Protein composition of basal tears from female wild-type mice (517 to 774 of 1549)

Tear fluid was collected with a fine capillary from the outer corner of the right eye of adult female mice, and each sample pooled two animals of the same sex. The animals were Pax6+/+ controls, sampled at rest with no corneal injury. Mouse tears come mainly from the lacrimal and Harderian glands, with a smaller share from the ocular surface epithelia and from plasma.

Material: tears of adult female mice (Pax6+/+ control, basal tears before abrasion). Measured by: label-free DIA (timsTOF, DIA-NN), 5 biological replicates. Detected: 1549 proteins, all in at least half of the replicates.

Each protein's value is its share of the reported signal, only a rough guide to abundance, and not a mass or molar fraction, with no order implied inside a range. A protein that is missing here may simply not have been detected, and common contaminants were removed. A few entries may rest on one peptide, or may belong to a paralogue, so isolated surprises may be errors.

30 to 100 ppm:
Aacs (Acetoacetyl-CoA synthetase); Acaa2 (3-ketoacyl-CoA thiolase, mitochondrial); Aco2 (Aconitate hydratase, mitochondrial); Acsl1 (Long-chain-fatty-acid--CoA ligase 1); Actr1a (Alpha-centractin); Adam10 (Disintegrin and metalloproteinase domain-containing protein 10); Adh5 (Alcohol dehydrogenase class-3); Adsl (Adenylosuccinate lyase); Aif1l (Allograft inflammatory factor 1-like); Ak1 (Adenylate kinase isoenzyme 1); Akr1e2 (1,5-anhydro-D-fructose reductase); Aldh1a3 (Retinaldehyde dehydrogenase 3); Aldoc (Fructose-bisphosphate aldolase C); Alpl (Alkaline phosphatase, tissue-nonspecific isozyme).
Anxa3 (Annexin A3); Anxa6 (Annexin A6); Anxa9 (Annexin A9); Aox4 (Aldehyde oxidase 4); Arcn1 (Coatomer subunit delta); Arhgap1 (Rho GTPase-activating protein 1); Arl6ip5 (PRA1 family protein 3); Arl8b (ADP-ribosylation factor-like protein 8B); Arpc1a (Actin-related protein 2/3 complex subunit 1A); Arpc1b (Actin-related protein 2/3 complex subunit 1B); Arpc3 (Actin-related protein 2/3 complex subunit 3); Arpc5l (Actin-related protein 2/3 complex subunit 5-like protein); Atic (Bifunctional purine biosynthesis protein ATIC); Atp1a1 (Sodium/potassium-transporting ATPase subunit alpha-1).
Atp5po (ATP synthase peripheral stalk subunit OSCP, mitochondrial); Atp6v1b2 (V-type proton ATPase subunit B, brain isoform); Atp6v1g1 (V-type proton ATPase subunit G 1); B4galnt1 (Beta-1,4 N-acetylgalactosaminyltransferase 1); Bag2 (BAG family molecular chaperone regulator 2); Blvrb (Flavin reductase (NADPH)); C1rl (Complement C1r subcomponent-like protein); Cand1 (Cullin-associated NEDD8-dissociated protein 1); Canx (Calnexin); Capn5 (Calpain-5); Cct3 (T-complex protein 1 subunit gamma); Cct5 (T-complex protein 1 subunit epsilon); Cct7 (T-complex protein 1 subunit eta); Cda (Cytidine deaminase).
Celsr3 (Cadherin EGF LAG seven-pass G-type receptor 3); Ces2e (Pyrethroid hydrolase Ces2e); Cldn7 (Claudin-7); Cog1 (Conserved oligomeric Golgi complex subunit 1); Copb1 (Coatomer subunit beta); Copb2 (Coatomer subunit beta'); Copg2 (Coatomer subunit gamma-2); Cox5b (Cytochrome c oxidase subunit 5B, mitochondrial); Cpd (Carboxypeptidase D); Cpe (Carboxypeptidase E); Cpq (Carboxypeptidase Q); Crygd (Gamma-crystallin D); Ctnnd1 (Catenin delta-1); Dctn2 (Dynactin subunit 2).
Dcxr (L-xylulose reductase); Ddt (D-dopachrome decarboxylase); Dnpep (Aspartyl aminopeptidase); Dock1 (Dedicator of cytokinesis protein 1); Dync1h1 (Cytoplasmic dynein 1 heavy chain 1); Echdc1 (Ethylmalonyl-CoA decarboxylase); Egfr (Epidermal growth factor receptor); Eif2s3x (Eukaryotic translation initiation factor 2 subunit 3, X-linked); Ephx4 (Epoxide hydrolase 4); Erich5 (Glutamate-rich protein 5); Ermp1 (Endoplasmic reticulum metallopeptidase 1); Erp29 (Endoplasmic reticulum resident protein 29); Esd (S-formylglutathione hydrolase); Etf1 (Eukaryotic peptide chain release factor subunit 1).
F5 (Coagulation factor V); Fah (Fumarylacetoacetase); Fgg (Fibrinogen gamma chain); Flnb (Filamin-B); Galnt10 (Polypeptide N-acetylgalactosaminyltransferase 10); Gdf5 (Growth/differentiation factor 5); Gdi1 (Rab GDP dissociation inhibitor alpha); Ggct (Gamma-glutamylcyclotransferase); Glg1 (Golgi apparatus protein 1); Glrx3 (Glutaredoxin-3); Gm2a (Ganglioside GM2 activator); Gmfb (Glia maturation factor beta); Gmppb (Mannose-1-phosphate guanylyltransferase catalytic subunit beta); Gnb1 (Guanine nucleotide-binding protein G(I)/G(S)/G(T) subunit beta-1).
Gne (Bifunctional UDP-N-acetylglucosamine 2-epimerase/N-acetylmannosamine kinase); Got2 (Aspartate aminotransferase, mitochondrial); Gp2 (Pancreatic secretory granule membrane major glycoprotein GP2); Gpcpd1 (Glycerophosphocholine phosphodiesterase GPCPD1); Gpi (Glucose-6-phosphate isomerase); Gpld1 (Phosphatidylinositol-glycan-specific phospholipase D); Gsr (Glutathione reductase, mitochondrial); H2az1/H2az2 (Histone H2A.Z); Hdgf (Hepatoma-derived growth factor); Hexa (Beta-hexosaminidase subunit alpha); Hmgb1 (High mobility group protein B1); Hnrnpk (Heterogeneous nuclear ribonucleoprotein K); Hspa4 (Heat shock 70 kDa protein 4); Hspd1 (60 kDa heat shock protein, mitochondrial).
Ide (Insulin-degrading enzyme); Ifitm1 (Interferon-induced transmembrane protein 1); Il1rap (Interleukin-1 receptor accessory protein); Il36g (Interleukin-36 gamma); Impa1 (Inositol monophosphatase 1); Ist1 (IST1 homolog); Itm2b (Integral membrane protein 2B); Itpa (Inosine triphosphate pyrophosphatase); Kars1 (Lysine--tRNA ligase); Kif5b (Kinesin-1 heavy chain); Klk1b11 (Kallikrein 1-related peptidase b11); Kpnb1 (Importin subunit beta-1); Krt18 (Keratin, type I cytoskeletal 18); Lifr (Leukemia inhibitory factor receptor).
Lmnb1 (Lamin-B1); Lta4h (Leukotriene A-4 hydrolase); Ly6d (Lymphocyte antigen 6D); Lypla1 (Acyl-protein thioesterase 1); Macroh2a1 (Core histone macro-H2A.1); Man2a1 (Alpha-mannosidase 2); Map2k1 (Dual specificity mitogen-activated protein kinase kinase 1); Mapk3 (Mitogen-activated protein kinase 3); Mdh2 (Malate dehydrogenase, mitochondrial); Mia3 (Transport and Golgi organization protein 1 homolog); Mif (Macrophage migration inhibitory factor); Minpp1 (Multiple inositol polyphosphate phosphatase 1); Mlec (Malectin); Mtco2 (Cytochrome c oxidase subunit 2).
Mup1 (Major urinary protein 1); Myo6 (Unconventional myosin-VI); Naga (Alpha-N-acetylgalactosaminidase); Nagk (N-acetyl-D-glucosamine kinase); Nsdhl (Sterol-4-alpha-carboxylate 3-dehydrogenase, decarboxylating); Nt5c2 (Cytosolic purine 5'-nucleotidase); Nudc (Nuclear migration protein nudC); Nup93 (Nuclear pore complex protein Nup93); Oxct1 (Succinyl-CoA:3-ketoacid coenzyme A transferase 1, mitochondrial); Oxr1 (Oxidation resistance protein 1); P01630 (Ig kappa chain V-II region 7S34.1); P01636 (Ig kappa chain V-V region MOPC 149); P01675 (Ig kappa chain V-VI region XRPC 44); P01786 (Ig heavy chain V region MOPC 47A).
Pa2g4 (Proliferation-associated protein 2G4); Pabpc1 (Polyadenylate-binding protein 1); Pafah1b1 (Platelet-activating factor acetylhydrolase IB subunit beta); Pak2 (Serine/threonine-protein kinase PAK 2); Pcyt1a (Choline-phosphate cytidylyltransferase A); Pdcd10 (Programmed cell death protein 10); Pdia4 (Protein disulfide-isomerase A4); Pdia6 (Protein disulfide-isomerase A6); Pdxdc1 (Pyridoxal-dependent decarboxylase domain-containing protein 1); Pea15 (Astrocytic phosphoprotein PEA-15); Pgm2 (Phosphopentomutase); Pgrmc1 (Membrane-associated progesterone receptor component 1); Pir (Pirin); Pitpna (Phosphatidylinositol transfer protein alpha isoform).
Pkp3 (Plakophilin-3); Plac8 (Placenta-specific gene 8 protein); Plcd1 (1-phosphatidylinositol 4,5-bisphosphate phosphodiesterase delta-1); Plod1 (Procollagen-lysine,2-oxoglutarate 5-dioxygenase 1); Pnp (Purine nucleoside phosphorylase); Pof1b (Protein POF1B); Por (NADPH--cytochrome P450 reductase); Ppm1a (Protein phosphatase 1A); Ppp3ca (Protein phosphatase 3 catalytic subunit alpha); Prep (Prolyl endopeptidase); Proc (Vitamin K-dependent protein C); Prss8 (Prostasin); Psma2 (Proteasome subunit alpha type-2); Psmb3 (Proteasome subunit beta type-3).
Psmb4 (Proteasome subunit beta type-4); Psmb5 (Proteasome subunit beta type-5); Psmb8 (Proteasome subunit beta type-8); Psmc1 (26S proteasome regulatory subunit 4); Psmc2 (26S proteasome regulatory subunit 7); Psmc3 (26S proteasome regulatory subunit 6A); Psmc5 (26S proteasome regulatory subunit 8); Psmc6 (26S proteasome regulatory subunit 10B); Psmd11 (26S proteasome non-ATPase regulatory subunit 11); Psmd14 (26S proteasome non-ATPase regulatory subunit 14); Psmd2 (26S proteasome non-ATPase regulatory subunit 2); Psmd3 (26S proteasome non-ATPase regulatory subunit 3); Psmd4 (26S proteasome non-ATPase regulatory subunit 4); Psmd7 (26S proteasome non-ATPase regulatory subunit 7).
Psmd8 (26S proteasome non-ATPase regulatory subunit 8); Ptma (Prothymosin alpha); Pygb (Glycogen phosphorylase, brain form); Q91Z58 (Uncharacterized protein C6orf132 homolog); Rab10 (Ras-related protein Rab-10); Rab1b (Ras-related protein Rab-1B); Rab3d (Ras-related protein Rab-3D); Rad23b (UV excision repair protein RAD23 homolog B); Rbm3 (RNA-binding protein 3); Rhpn2 (Rhophilin-2); Rpl10a (Large ribosomal subunit protein uL1); Rpl11 (Large ribosomal subunit protein uL5); Rpl14 (Large ribosomal subunit protein eL14); Rpl15 (Large ribosomal subunit protein eL15).
Rpl17 (Large ribosomal subunit protein uL22); Rpl18a (Large ribosomal subunit protein eL20); Rpl21 (Large ribosomal subunit protein eL21); Rpl26 (Large ribosomal subunit protein uL24); Rpl3 (Large ribosomal subunit protein uL3); Rpl30 (Large ribosomal subunit protein eL30); Rpl31 (Large ribosomal subunit protein eL31); Rpl34 (Large ribosomal subunit protein eL34); Rpl35a (Large ribosomal subunit protein eL33); Rpl36 (Large ribosomal subunit protein eL36); Rpl7a (Large ribosomal subunit protein eL8); Rpl9 (Large ribosomal subunit protein uL6); Rps23 (Small ribosomal subunit protein uS12); Rps3a (Small ribosomal subunit protein eS1).
Rps6ka3 (Ribosomal protein S6 kinase alpha-3); Rps7 (Small ribosomal subunit protein eS7); S100a14 (Protein S100-A14); S100a16 (Protein S100-A16); Samhd1 (Deoxynucleoside triphosphate triphosphohydrolase SAMHD1); Sar1b (Small COPII coat GTPase SAR1B); Sars1 (Serine--tRNA ligase, cytoplasmic); Scel (Sciellin); Sdc4 (Syndecan-4); Sdf4 (45 kDa calcium-binding protein); Selenbp1 (Methanethiol oxidase); Selenof (Selenoprotein F); Serpina1b (Alpha-1-antitrypsin 1-2); Serpina3k (Serine protease inhibitor A3K).
Serpinb6 (Serpin B6); Serpinb8 (Serpin B8); Set (Protein SET); Sfrp5 (Secreted frizzled-related protein 5); Slc38a10 (Solute carrier family 38 member 10); Slk (STE20-like serine/threonine-protein kinase); Smpd1 (Sphingomyelin phosphodiesterase); Snx2 (Sorting nexin-2); Spcs3 (Signal peptidase complex subunit 3); Srpra (Signal recognition particle receptor subunit alpha); Srsf7 (Serine/arginine-rich splicing factor 7); St6galnac2 (Alpha-N-acetylgalactosaminide alpha-2,6-sialyltransferase 2); Stip1 (Stress-induced-phosphoprotein 1); Stom (Stomatin).
Tars1 (Threonine--tRNA ligase 1, cytoplasmic); Tax1bp3 (Tax1-binding protein 3); Tecr (Very-long-chain enoyl-CoA reductase); Tf (Serotransferrin); Tjp2 (Tight junction protein 2); Tmod3 (Tropomodulin-3); Tor1a (Torsin-1A); Tor4a (Torsin-4A); Tpt1 (Translationally-controlled tumor protein); Trex2 (Three prime repair exonuclease 2); Ube2l3 (Ubiquitin-conjugating enzyme E2 L3); Uggt1 (UDP-glucose:glycoprotein glucosyltransferase 1); Upp1 (Uridine phosphorylase 1); Usp14 (Ubiquitin carboxyl-terminal hydrolase 14).
Usp5 (Ubiquitin carboxyl-terminal hydrolase 5); Vps25 (Vacuolar protein-sorting-associated protein 25); Vps4b (Vacuolar protein sorting-associated protein 4B); Vwa5a (von Willebrand factor A domain-containing protein 5A); Xpo1 (Exportin-1); Ywhah (14-3-3 protein eta).